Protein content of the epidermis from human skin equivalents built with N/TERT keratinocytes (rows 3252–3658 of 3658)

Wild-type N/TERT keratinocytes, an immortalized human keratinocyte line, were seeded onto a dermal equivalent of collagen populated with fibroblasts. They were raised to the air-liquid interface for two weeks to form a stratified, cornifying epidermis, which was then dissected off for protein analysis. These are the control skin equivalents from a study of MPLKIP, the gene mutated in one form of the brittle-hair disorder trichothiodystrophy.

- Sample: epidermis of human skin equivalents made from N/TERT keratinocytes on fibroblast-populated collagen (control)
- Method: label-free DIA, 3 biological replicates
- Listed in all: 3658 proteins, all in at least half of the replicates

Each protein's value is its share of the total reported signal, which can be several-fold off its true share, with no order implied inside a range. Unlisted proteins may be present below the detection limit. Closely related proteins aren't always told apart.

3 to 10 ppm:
- AAMDC, Mth938 domain-containing protein [Q9H7C9]
- ABR, Active breakpoint cluster region-related protein [Q12979]
- AFG2A, ATPase family gene 2 protein homolog A [Q8NB90]
- AGO2, Protein argonaute-2 [Q9UKV8]
- AHCTF1, Protein ELYS [Q8WYP5]
- AKR1C1, Aldo-keto reductase family 1 member C1 [Q04828]
- ALCAM, CD166 antigen [Q13740]
- ANAPC1, Anaphase-promoting complex subunit 1 [Q9H1A4]
- ANAPC7, Anaphase-promoting complex subunit 7 [Q9UJX3]
- ANO10, Anoctamin-10 [Q9NW15]
- ARHGAP35, Rho GTPase-activating protein 35 [Q9NRY4]
- ARHGEF4, Isoform of Q9NR80, Rho guanine nucleotide exchange factor 4 [E7EV07]
- ATG2B, Autophagy-related protein 2 homolog B [Q96BY7]
- BCKDHB, 2-oxoisovalerate dehydrogenase subunit beta, mitochondrial [P21953]
- BID, BH3-interacting domain death agonist [P55957]
- BMP1, Bone morphogenetic protein 1 [P13497]
- BMP2K, BMP-2-inducible protein kinase [Q9NSY1]
- C8orf82, UPF0598 protein C8orf82 [Q6P1X6]
- CALCOCO1, Calcium-binding and coiled-coil domain-containing protein 1 [Q9P1Z2]
- CASP6, Caspase-6 [P55212]
- CCDC85C, Coiled-coil domain-containing protein 85C [A6NKD9]
- CCZ1B/CCZ1, Vacuolar fusion protein CCZ1 homolog B [P86790]
- CDK2, Cyclin-dependent kinase 2 [P24941]
- CEBPB, CCAAT/enhancer-binding protein beta [P17676]
- CMBL, Carboxymethylenebutenolidase homolog [Q96DG6]
- CMTR1, Cap-specific mRNA (nucleoside-2'-O-)-methyltransferase 1 [Q8N1G2]
- COMMD1, COMM domain-containing protein 1 [Q8N668]
- COQ9, Ubiquinone biosynthesis protein COQ9, mitochondrial [O75208]
- COX19, Cytochrome c oxidase assembly protein COX19 [Q49B96]
- CTBP2, C-terminal-binding protein 2 [P56545]
- CWF19L1, CWF19-like protein 1 [Q69YN2]
- DAP3, Small ribosomal subunit protein mS29 [P51398]
- DDB2, DNA damage-binding protein 2 [Q92466]
- DECR2, Peroxisomal 2,4-dienoyl-CoA reductase [(3E)-enoyl-CoA-producing] [Q9NUI1]
- DICER1, Endoribonuclease Dicer [Q9UPY3]
- DNAJC11, DnaJ homolog subfamily C member 11 [Q9NVH1]
- ENDOG, Endonuclease G, mitochondrial [Q14249]
- FAF1, FAS-associated factor 1 [Q9UNN5]
- FAM50A/FAM50B, Protein FAM50A [Q14320]
- FAM83F, Protein FAM83F [Q8NEG4]
- FBXO3, F-box only protein 3 [Q9UK99]
- FOCAD, Focadhesin [Q5VW36]
- FPGT, Fucose-1-phosphate guanylyltransferase [O14772]
- FXR2, RNA-binding protein FXR2 [P51116]
- GALNS, N-acetylgalactosamine-6-sulfatase [P34059]
- GALNT2, Polypeptide N-acetylgalactosaminyltransferase 2 [Q10471]
- GET4, Golgi to ER traffic protein 4 homolog [Q7L5D6]
- GNA15, Guanine nucleotide-binding protein subunit alpha-15 [P30679]
- GPC1, Glypican-1 [P35052]
- GTF3C4, General transcription factor 3C polypeptide 4 [Q9UKN8]
- GUF1, Translation factor GUF1, mitochondrial [Q8N442]
- HEATR5B, HEAT repeat-containing protein 5B [Q9P2D3]
- HELZ2, 3'-5' exoribonuclease HELZ2 [Q9BYK8]
- HOMER1, Homer protein homolog 1 [Q86YM7]
- IFI30, Gamma-interferon-inducible lysosomal thiol reductase [P13284]
- IKBKB, Inhibitor of nuclear factor kappa-B kinase subunit beta [O14920]
- INTS13, Integrator complex subunit 13 [Q9NVM9]
- INTS6, Integrator complex subunit 6 [Q9UL03]
- IPO11, Importin-11 [Q9UI26]
- IVD, Isovaleryl-CoA dehydrogenase, mitochondrial [P26440]
- LACTB2, Endoribonuclease LACTB2 [Q53H82]
- LAMA4, Laminin subunit alpha-4 [Q16363]
- LAS1L, Ribosomal biogenesis protein LAS1L [Q9Y4W2]
- LDLRAP1, Low density lipoprotein receptor adapter protein 1 [Q5SW96]
- LIPK, Lipase member K [Q5VXJ0]
- LPCAT1, Lysophosphatidylcholine acyltransferase 1 [Q8NF37]
- LXN, Latexin [Q9BS40]
- MAB21L4, Protein mab-21-like 4 [Q08AI8]
- MALT1, Mucosa-associated lymphoid tissue lymphoma translocation protein 1 [Q9UDY8]
- MAP3K6, Mitogen-activated protein kinase kinase kinase 6 [O95382]
- MAPKAPK3, MAP kinase-activated protein kinase 3 [Q16644]
- MAPRE3, Microtubule-associated protein RP/EB family member 3 [Q9UPY8]
- MAST4, Microtubule-associated serine/threonine-protein kinase 4 [O15021]
- MIA3, Transport and Golgi organization protein 1 homolog [Q5JRA6]
- MMAA, Methylmalonic aciduria type A protein, mitochondrial [Q8IVH4]
- MOCOS, Molybdenum cofactor sulfurase [Q96EN8]
- MRPL53, Large ribosomal subunit protein mL53 [Q96EL3]
- MRPS18A, Large ribosomal subunit protein mL66 [Q9NVS2]
- MRPS5, Small ribosomal subunit protein uS5m [P82675]
- MT-CO1, Cytochrome c oxidase subunit 1 [P00395]
- MTMR1, Phosphatidylinositol-3-phosphate phosphatase MTMR1 [Q13613]
- MTMR6, Phosphatidylinositol-3,5-bisphosphate 3-phosphatase MTMR6 [Q9Y217]
- NAA35, N-alpha-acetyltransferase 35, NatC auxiliary subunit [Q5VZE5]
- NBAS, NBAS subunit of NRZ tethering complex [A2RRP1]
- NCLN, BOS complex subunit NCLN [Q969V3]
- NELFA, Negative elongation factor A [Q9H3P2]
- NFKB2, Nuclear factor NF-kappa-B p100 subunit [Q00653]
- NKIRAS2, NF-kappa-B inhibitor-interacting Ras-like protein 2 [Q9NYR9]
- NOC4L, Nucleolar complex protein 4 homolog [Q9BVI4]
- NOL6, Nucleolar protein 6 [Q9H6R4]
- NUCB2, Nucleobindin-2 [P80303]
- NUFIP2, FMR1-interacting protein NUFIP2 [Q7Z417]
- OSBPL8, Oxysterol-binding protein-related protein 8 [Q9BZF1]
- PAPOLA/PAPOLB, Poly(A) polymerase alpha [P51003]
- PDPK2P/PDPK1, Putative 3-phosphoinositide-dependent protein kinase 2 [Q6A1A2]
- PEX11B, Peroxisomal membrane protein 11B [O96011]
- PGM2L1, Glucose 1,6-bisphosphate synthase [Q6PCE3]
- PHF6, PHD finger protein 6 [Q8IWS0]
- PHLDA2, Pleckstrin homology-like domain family A member 2 [Q53GA4]
- PI4K2B, Phosphatidylinositol 4-kinase type 2-beta [Q8TCG2]
- PLCG1, 1-phosphatidylinositol 4,5-bisphosphate phosphodiesterase gamma-1 [P19174]
- PNKP, Bifunctional polynucleotide phosphatase/kinase [Q96T60]
- POLR2L, DNA-directed RNA polymerases I, II, and III subunit RPABC5 [P62875]
- POP1, Ribonucleases P/MRP protein subunit POP1 [Q99575]
- PPP1R8, Nuclear inhibitor of protein phosphatase 1 [Q12972]
- PPP4R2, Serine/threonine-protein phosphatase 4 regulatory subunit 2 [Q9NY27]
- PRH1, Salivary acidic proline-rich phosphoprotein 1/2 [P02810]
- PRKAB2, 5'-AMP-activated protein kinase subunit beta-2 [O43741]
- PTPN13, Tyrosine-protein phosphatase non-receptor type 13 [Q12923]
- PTPN6, Tyrosine-protein phosphatase non-receptor type 6 [P29350]
- PUS7, Pseudouridylate synthase 7 homolog [Q96PZ0]
- PXMP4, Peroxisomal membrane protein 4 [Q9Y6I8]
- RAB8A, Ras-related protein Rab-8A [P61006]
- RBKS, Ribokinase [Q9H477]
- RBM12B, RNA-binding protein 12B [Q8IXT5]
- RBM26, RNA-binding protein 26 [Q5T8P6]
- RCOR1, REST corepressor 1 [Q9UKL0]
- RNF123, E3 ubiquitin-protein ligase RNF123 [Q5XPI4]
- RNF31, E3 ubiquitin-protein ligase RNF31 [Q96EP0]
- RPIA, Ribose-5-phosphate isomerase [P49247]
- RPS6KA4, Ribosomal protein S6 kinase alpha-4 [O75676]
- RRAS2, Ras-related protein R-Ras2 [P62070]
- RUFY1, RUN and FYVE domain-containing protein 1 [Q96T51]
- SCRN2, Secernin-2 [Q96FV2]
- SDF2L1, Stromal cell-derived factor 2-like protein 1 [Q9HCN8]
- SFRP1, Secreted frizzled-related protein 1 [Q8N474]
- SMAP, Small acidic protein [O00193]
- SMCHD1, Structural maintenance of chromosomes flexible hinge domain-containing protein 1 [A6NHR9]
- SNX9, Sorting nexin-9 [Q9Y5X1]
- STK10, Serine/threonine-protein kinase 10 [O94804]
- SYNE2, Nesprin-2 [Q8WXH0]
- TANC1, Protein TANC1 [Q9C0D5]
- TBRG4, FAST kinase domain-containing protein 4 [Q969Z0]
- TNXB, Tenascin-X [P22105]
- TOR1B, Torsin-1B [O14657]
- TOR2A, Torsin-2A [Q5JU69]
- TRAFD1, TRAF-type zinc finger domain-containing protein 1 [O14545]
- TRIM26, Tripartite motif-containing protein 26 [Q12899]
- TRIP11, Thyroid receptor-interacting protein 11 [Q15643]
- TRIP13, Pachytene checkpoint protein 2 homolog [Q15645]
- TRMT5, tRNA (guanine(37)-N(1))-methyltransferase [Q32P41]
- TSEN34, tRNA-splicing endonuclease subunit Sen34 [Q9BSV6]
- UBE2R2, Ubiquitin-conjugating enzyme E2 R2 [Q712K3]
- UFSP2, Ufm1-specific protease 2 [Q9NUQ7]
- UROD, Uroporphyrinogen decarboxylase [P06132]
- USP16, Ubiquitin carboxyl-terminal hydrolase 16 [Q9Y5T5]
- USP4, Ubiquitin carboxyl-terminal hydrolase 4 [Q13107]
- UTP18, U3 small nucleolar RNA-associated protein 18 homolog [Q9Y5J1]
- UTP20, Small subunit processome component 20 homolog [O75691]
- UTP6, U3 small nucleolar RNA-associated protein 6 homolog [Q9NYH9]
- VPS50, Syndetin [Q96JG6]
- WDR55, WD repeat-containing protein 55 [Q9H6Y2]

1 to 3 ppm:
- ABAT, 4-aminobutyrate aminotransferase, mitochondrial [P80404]
- ABHD6, Monoacylglycerol lipase ABHD6 [Q9BV23]
- ACADSB, Short/branched chain specific acyl-CoA dehydrogenase, mitochondrial [P45954]
- ACSF2, Medium-chain acyl-CoA ligase ACSF2, mitochondrial [Q96CM8]
- AFTPH, Aftiphilin [Q6ULP2]
- AGPAT5, 1-acyl-sn-glycerol-3-phosphate acyltransferase epsilon [Q9NUQ2]
- AKAP8, A-kinase anchor protein 8 [O43823]
- ARAP2, Arf-GAP with Rho-GAP domain, ANK repeat and PH domain-containing protein 2 [Q8WZ64]
- ARHGAP10, Rho GTPase-activating protein 10 [A1A4S6]
- ARHGEF12, Rho guanine nucleotide exchange factor 12 [Q9NZN5]
- ARID1B, AT-rich interactive domain-containing protein 1B [Q8NFD5]
- ASAP3, Arf-GAP with SH3 domain, ANK repeat and PH domain-containing protein 3 [Q8TDY4]
- BAG4, BAG family molecular chaperone regulator 4 [O95429]
- BCAS3, BCAS3 microtubule associated cell migration factor [Q9H6U6]
- BORCS7, BLOC-1-related complex subunit 7 [Q96B45]
- BRAT1, Integrator complex assembly factor BRAT1 [Q6PJG6]
- C6orf141, Uncharacterized protein C6orf141 [Q5SZD1]
- CAMSAP2, Calmodulin-regulated spectrin-associated protein 2 [Q08AD1]
- CASP10, Caspase-10 [Q92851]
- CCDC9B, Coiled-coil domain-containing protein 9B [Q6ZUT6]
- CDK12, Cyclin-dependent kinase 12 [Q9NYV4]
- CEP170B, Centrosomal protein of 170 kDa protein B [Q9Y4F5]
- CERT1, Ceramide transfer protein [Q9Y5P4]
- COG6, Conserved oligomeric Golgi complex subunit 6 [Q9Y2V7]
- COG8, Conserved oligomeric Golgi complex subunit 8 [Q96MW5]
- CPEB4, Cytoplasmic polyadenylation element-binding protein 4 [Q17RY0]
- CTBS, Di-N-acetylchitobiase [Q01459]
- CWC22, Pre-mRNA-splicing factor CWC22 homolog [Q9HCG8]
- CYP4F22, Ultra-long-chain fatty acid omega-hydroxylase [Q6NT55]
- DAGLB, Diacylglycerol lipase-beta [Q8NCG7]
- DCAF1, DDB1- and CUL4-associated factor 1 [Q9Y4B6]
- DCAKD, Dephospho-CoA kinase domain-containing protein [Q8WVC6]
- DDX20, Probable ATP-dependent RNA helicase DDX20 [Q9UHI6]
- DENND2D, DENN domain-containing protein 2D [Q9H6A0]
- DGKQ, Diacylglycerol kinase theta [P52824]
- DHRS7B, Dehydrogenase/reductase SDR family member 7B [Q6IAN0]
- DHX30, ATP-dependent RNA helicase DHX30 [Q7L2E3]
- DHX8, ATP-dependent RNA helicase DHX8 [Q14562]
- DIDO1, Death-inducer obliterator 1 [Q9BTC0]
- DIP2A, Disco-interacting protein 2 homolog A [Q14689]
- DOCK1, Dedicator of cytokinesis protein 1 [Q14185]
- DOCK6, Dedicator of cytokinesis protein 6 [Q96HP0]
- DOCK7, Dedicator of cytokinesis protein 7 [Q96N67]
- DOCK9, Dedicator of cytokinesis protein 9 [Q9BZ29]
- EIF4ENIF1, Eukaryotic translation initiation factor 4E transporter [Q9NRA8]
- ENOSF1, Mitochondrial enolase superfamily member 1 [Q7L5Y1]
- ERG28, Ergosterol biosynthetic protein 28 homolog [Q9UKR5]
- ERMP1, Endoplasmic reticulum metallopeptidase 1 [Q7Z2K6]
- ESF1, ESF1 homolog [Q9H501]
- FAM210B, Protein FAM210B, mitochondrial [Q96KR6]
- FASTKD2, FAST kinase domain-containing protein 2, mitochondrial [Q9NYY8]
- FAT1, Protocadherin Fat 1 [Q14517]
- FHOD1, FH1/FH2 domain-containing protein 1 [Q9Y613]
- FNBP4, Formin-binding protein 4 [Q8N3X1]
- FRYL, Protein furry homolog-like [O94915]
- GAB1, GRB2-associated-binding protein 1 [Q13480]
- GABPA, GA-binding protein alpha chain [Q06546]
- GALNT3, Polypeptide N-acetylgalactosaminyltransferase 3 [Q14435]
- GALT, Galactose-1-phosphate uridylyltransferase [P07902]
- GNL2, Nucleolar GTP-binding protein 2 [Q13823]
- GNL3L, Guanine nucleotide-binding protein-like 3-like protein [Q9NVN8]
- GOLT1B, Vesicle transport protein GOT1B [Q9Y3E0]
- GPCPD1, Glycerophosphocholine phosphodiesterase GPCPD1 [Q9NPB8]
- GPKOW, G-patch domain and KOW motifs-containing protein [Q92917]
- GTF2E1, General transcription factor IIE subunit 1 [P29083]
- GTF3C1, General transcription factor 3C polypeptide 1 [Q12789]
- HEATR3, HEAT repeat-containing protein 3 [Q7Z4Q2]
- HNRNPLL, Heterogeneous nuclear ribonucleoprotein L-like [Q8WVV9]
- HOMER3, Homer protein homolog 3 [Q9NSC5]
- HOOK2, Protein Hook homolog 2 [Q96ED9]
- IBA57, Iron-sulfur cluster assembly factor IBA57, mitochondrial [Q5T440]
- INTS1, Integrator complex subunit 1 [Q8N201]
- INTS10, Integrator complex subunit 10 [Q9NVR2]
- INTS4, Integrator complex subunit 4 [Q96HW7]
- IPO13, Importin-13 [O94829]
- IRF2BP1, Interferon regulatory factor 2-binding protein 1 [Q8IU81]
- ITGA5, Integrin alpha-5 [P08648]
- JMJD6, Bifunctional arginine demethylase and lysyl-hydroxylase JMJD6 [Q6NYC1]
- KCTD9, BTB/POZ domain-containing protein KCTD9 [Q7L273]
- KIAA1671, Uncharacterized protein KIAA1671 [Q9BY89]
- KIF13A, Kinesin-like protein KIF13A [Q9H1H9]
- KIF1C, Kinesin-like protein KIF1C [O43896]
- KIF21A, Kinesin-like protein KIF21A [Q7Z4S6]
- KLK9, Kallikrein-9 [Q9UKQ9]
- KRT24, Keratin, type I cytoskeletal 24 [Q2M2I5]
- KYNU, Kynureninase [Q16719]
- LDLR, Low-density lipoprotein receptor [P01130]
- LLGL2, LLGL scribble cell polarity complex component 2 [Q6P1M3]
- LRATD1, Protein LRATD1 [Q96KN4]
- LTN1, E3 ubiquitin-protein ligase listerin [O94822]
- MAGED2, Melanoma-associated antigen D2 [Q9UNF1]
- MAP2K3, Dual specificity mitogen-activated protein kinase kinase 3 [P46734]
- MAP3K4, Mitogen-activated protein kinase kinase kinase 4 [Q9Y6R4]
- MECR, Enoyl-[acyl-carrier-protein] reductase, mitochondrial [Q9BV79]
- METTL13, eEF1A lysine and N-terminal methyltransferase [Q8N6R0]
- METTL3, N(6)-adenosine-methyltransferase catalytic subunit METTL3 [Q86U44]
- MGME1, Mitochondrial genome maintenance exonuclease 1 [Q9BQP7]
- MICAL1, [F-actin]-monooxygenase MICAL1 [Q8TDZ2]
- MICU1, Calcium uptake protein 1, mitochondrial [Q9BPX6]
- MPC2, Mitochondrial pyruvate carrier 2 [O95563]
- MRPL19, Large ribosomal subunit protein bL19m [P49406]
- MRPL2, Large ribosomal subunit protein uL2m [Q5T653]
- MRTFB, Myocardin-related transcription factor B [Q9ULH7]
- MX2, Interferon-induced GTP-binding protein Mx2 [P20592]
- MYO5B, Unconventional myosin-Vb [Q9ULV0]
- MYO9B, Unconventional myosin-IXb [Q13459]
- NAA30, N-alpha-acetyltransferase 30 [Q147X3]
- NAT1, Arylamine N-acetyltransferase 1 [P18440]
- NAV1, Neuron navigator 1 [Q8NEY1]
- NBN, Nibrin [O60934]
- NOP53, Ribosome biogenesis protein NOP53 [Q9NZM5]
- NRBP2, Nuclear receptor-binding protein 2 [Q9NSY0]
- NUDT15, Nucleotide triphosphate diphosphatase NUDT15 [Q9NV35]
- NUP188, Nucleoporin NUP188 [Q5SRE5]
- NUP85, Nuclear pore complex protein Nup85 [Q9BW27]
- ORC3, Origin recognition complex subunit 3 [Q9UBD5]
- OXR1, Oxidation resistance protein 1 [Q8N573]
- PBXIP1, Pre-B-cell leukemia transcription factor-interacting protein 1 [Q96AQ6]
- PDCD2, Programmed cell death protein 2 [Q16342]
- PHKA1, Phosphorylase b kinase regulatory subunit alpha, skeletal muscle isoform [P46020]
- PHKB, Phosphorylase b kinase regulatory subunit beta [Q93100]
- PHKG2, Phosphorylase b kinase gamma catalytic chain, liver/testis isoform [P15735]
- PHRF1, PHD and RING finger domain-containing protein 1 [Q9P1Y6]
- PIK3C2A, Phosphatidylinositol 4-phosphate 3-kinase C2 domain-containing subunit alpha [O00443]
- PIK3CA, Phosphatidylinositol 4,5-bisphosphate 3-kinase catalytic subunit alpha isoform [P42336]
- PIK3R4, Phosphoinositide 3-kinase regulatory subunit 4 [Q99570]
- PKP4, Plakophilin-4 [Q99569]
- PNPLA4, Patatin-like phospholipase domain-containing protein 4 [P41247]
- PNPLA6, Patatin-like phospholipase domain-containing protein 6 [Q8IY17]
- POLR1A, DNA-directed RNA polymerase I subunit RPA1 [O95602]
- POLR3A, DNA-directed RNA polymerase III subunit RPC1 [O14802]
- PON2, Serum paraoxonase/arylesterase 2 [Q15165]
- PPFIA3, Liprin-alpha-3 [O75145]
- PPFIBP1, Liprin-beta-1 [Q86W92]
- PPIP5K2/PPIP5K1, Inositol hexakisphosphate and diphosphoinositol-pentakisphosphate kinase 2 [O43314]
- PREPL, Prolyl endopeptidase-like [Q4J6C6]
- PRIM2, DNA primase large subunit [P49643]
- PSME4, Proteasome activator complex subunit 4 [Q14997]
- RABL3, Rab-like protein 3 [Q5HYI8]
- RANBP9, Ran-binding protein 9 [Q96S59]
- RING1, E3 ubiquitin-protein ligase RING1 [Q06587]
- RIPK1, Receptor-interacting serine/threonine-protein kinase 1 [Q13546]
- RMND5A, E3 ubiquitin-protein transferase RMND5A [Q9H871]
- RPAP1, RNA polymerase II-associated protein 1 [Q9BWH6]
- RRP15, RRP15-like protein [Q9Y3B9]
- RRP8, Ribosomal RNA-processing protein 8 [O43159]
- SAFB2, Scaffold attachment factor B2 [Q14151]
- SCAF4, SR-related and CTD-associated factor 4 [O95104]
- SCAMP1, Secretory carrier-associated membrane protein 1 [O15126]
- SCD, Stearoyl-CoA desaturase [O00767]
- SCLY, Selenocysteine lyase [Q96I15]
- SELENOM, Selenoprotein M [Q8WWX9]
- SEPHS2, Selenide, water dikinase 2 [Q99611]
- SGPL1, Sphingosine-1-phosphate lyase 1 [O95470]
- SH3RF2, E3 ubiquitin-protein ligase SH3RF2 [Q8TEC5]
- SLC25A4, ADP/ATP translocase 1 [P12235]
- SLC38A2, Sodium-coupled neutral amino acid symporter 2 [Q96QD8]
- SNX24, Sorting nexin-24 [Q9Y343]
- SPAG7, Sperm-associated antigen 7 [O75391]
- SPECC1, Cytospin-B [Q5M775]
- SPTLC3, Serine palmitoyltransferase 3 [Q9NUV7]
- STK11IP, Serine/threonine-protein kinase 11-interacting protein [Q8N1F8]
- STK38L, Serine/threonine-protein kinase 38-like [Q9Y2H1]
- STK4, Serine/threonine-protein kinase 4 [Q13043]
- STYX, Serine/threonine/tyrosine-interacting protein [Q8WUJ0]
- SUGP2, SURP and G-patch domain-containing protein 2 [Q8IX01]
- TBC1D10B, TBC1 domain family member 10B [Q4KMP7]
- TBCK, TBC domain-containing protein kinase-like protein [Q8TEA7]
- TCEAL4, Transcription elongation factor A protein-like 4 [Q96EI5]
- TFIP11, Tuftelin-interacting protein 11 [Q9UBB9]
- TFRC, Transferrin receptor protein 1 [P02786]
- TGFBRAP1, Transforming growth factor-beta receptor-associated protein 1 [Q8WUH2]
- THAP11, THAP domain-containing protein 11 [Q96EK4]
- TIMMDC1, Complex I assembly factor TIMMDC1, mitochondrial [Q9NPL8]
- TOR1AIP2, Torsin-1A-interacting protein 2 [Q8NFQ8]
- TPBG, Trophoblast glycoprotein [Q13641]
- TRAPPC11, Trafficking protein particle complex subunit 11 [Q7Z392]
- TRAPPC9, Trafficking protein particle complex subunit 9 [Q96Q05]
- TRIM32, E3 ubiquitin-protein ligase TRIM32 [Q13049]
- TTC27, Tetratricopeptide repeat protein 27 [Q6P3X3]
- TTI2, TELO2-interacting protein 2 [Q6NXR4]
- UBE2E2, Ubiquitin-conjugating enzyme E2 E2 [Q96LR5]
- UBR2, E3 ubiquitin-protein ligase UBR2 [Q8IWV8]
- UBR5, E3 ubiquitin-protein ligase UBR5 [O95071]
- UNC119B, Protein unc-119 homolog B [A6NIH7]
- USP36, Ubiquitin carboxyl-terminal hydrolase 36 [Q9P275]
- UTP25, U3 small nucleolar RNA-associated protein 25 homolog [Q68CQ4]
- UTP4, U3 small nucleolar RNA-associated protein 4 homolog [Q969X6]
- VANGL2, Vang-like protein 2 [Q9ULK5]
- VWA8, von Willebrand factor A domain-containing protein 8 [A3KMH1]
- WARS2, Tryptophan--tRNA ligase, mitochondrial [Q9UGM6]
- WDR46, WD repeat-containing protein 46 [O15213]
- WDR47, WD repeat-containing protein 47 [O94967]
- WDR75, WD repeat-containing protein 75 [Q8IWA0]
- ZCCHC8, Zinc finger CCHC domain-containing protein 8 [Q6NZY4]
- ZFR, Zinc finger RNA-binding protein [Q96KR1]
- ZNF326, DBIRD complex subunit ZNF326 [Q5BKZ1]
- ZZEF1, Zinc finger ZZ-type and EF-hand domain-containing protein 1 [O43149]

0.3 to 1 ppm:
- ARFGEF2, Brefeldin A-inhibited guanine nucleotide-exchange protein 2 [Q9Y6D5]
- BAZ1B, Tyrosine-protein kinase BAZ1B [Q9UIG0]
- CBL, E3 ubiquitin-protein ligase CBL [P22681]
- CCNH, Cyclin-H [P51946]
- CRYBG3, Very large A-kinase anchor protein [Q68DQ2]
- CYP20A1, Cytochrome P450 20A1 [Q6UW02]
- DNAJC21, DnaJ homolog subfamily C member 21 [Q5F1R6]
- DOP1B, Protein DOP1B [Q9Y3R5]
- EPHA4, Ephrin type-A receptor 4 [P54764]
- ERBIN, Erbin [Q96RT1]
- FOSL2, Fos-related antigen 2 [P15408]
- GTF3C3, General transcription factor 3C polypeptide 3 [Q9Y5Q9]
- HMOX2, Heme oxygenase 2 [P30519]
- HRNR, Hornerin [Q86YZ3]
- IVL, Involucrin [P07476]
- KCMF1, E3 ubiquitin-protein ligase KCMF1 [Q9P0J7]
- KIF1B, Kinesin-like protein KIF1B [O60333]
- KLC2, Kinesin light chain 2 [Q9H0B6]
- LSM14B, Protein LSM14 homolog B [Q9BX40]
- LSP1, Lymphocyte-specific protein 1 [P33241]
- MACROD1, ADP-ribose glycohydrolase MACROD1 [Q9BQ69]
- MAD1L1, Mitotic spindle assembly checkpoint protein MAD1 [Q9Y6D9]
- MAP4K4, Mitogen-activated protein kinase kinase kinase kinase 4 [O95819]
- MINPP1, Multiple inositol polyphosphate phosphatase 1 [Q9UNW1]
- MTA1, Metastasis-associated protein MTA1 [Q13330]
- NOL11, Nucleolar protein 11 [Q9H8H0]
- NR2C2AP, Nuclear receptor 2C2-associated protein [Q86WQ0]
- NSMAF, Protein FAN [Q92636]
- NSMCE3, Non-structural maintenance of chromosomes element 3 homolog [Q96MG7]
- NUB1, NEDD8 ultimate buster 1 [Q9Y5A7]
- OSBPL10, Oxysterol-binding protein-related protein 10 [Q9BXB5]
- PCCB, Propionyl-CoA carboxylase beta chain, mitochondrial [P05166]
- PLEKHA5, Pleckstrin homology domain-containing family A member 5 [Q9HAU0]
- PRAG1, Inactive tyrosine-protein kinase PRAG1 [Q86YV5]
- PRCC, Proline-rich protein PRCC [Q92733]
- PRPF38B, Pre-mRNA-splicing factor 38B [Q5VTL8]
- RARRES1, Retinoic acid receptor responder protein 1 [P49788]
- REV3L, DNA polymerase zeta catalytic subunit [O60673]
- S100A12, Protein S100-A12 [P80511]
- SERPINA3, Alpha-1-antichymotrypsin [P01011]
- SIL1, Nucleotide exchange factor SIL1 [Q9H173]
- SMC6, Structural maintenance of chromosomes protein 6 [Q96SB8]
- SP6, Transcription factor Sp6 [Q3SY56]
- SPATS2L, SPATS2-like protein [Q9NUQ6]
- TNIP1, TNFAIP3-interacting protein 1 [Q15025]
- TTI1, TELO2-interacting protein 1 homolog [O43156]
- URB1, Nucleolar pre-ribosomal-associated protein 1 [O60287]
- VKORC1L1, Isoform of Q8N0U8, Vitamin-K-epoxide reductase (warfarin-sensitive) [A0A3B3ISV4]
- WDR7, WD repeat-containing protein 7 [Q9Y4E6]
- XDH, Xanthine dehydrogenase/oxidase [P47989]
- ZC3H7B, Zinc finger CCCH domain-containing protein 7B [Q9UGR2]
- ZCRB1, Zinc finger CCHC-type and RNA-binding motif-containing protein 1 [Q8TBF4]

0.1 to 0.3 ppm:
- DVL2, Segment polarity protein dishevelled homolog DVL-2 [O14641]
- LARS2, Leucine--tRNA ligase, mitochondrial [Q15031]
- RASSF5, Ras association domain-containing protein 5 [Q8WWW0]
- URB2, Unhealthy ribosome biogenesis protein 2 homolog [Q14146]

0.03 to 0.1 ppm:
- AKAP1, A-kinase anchor protein 1, mitochondrial [Q92667]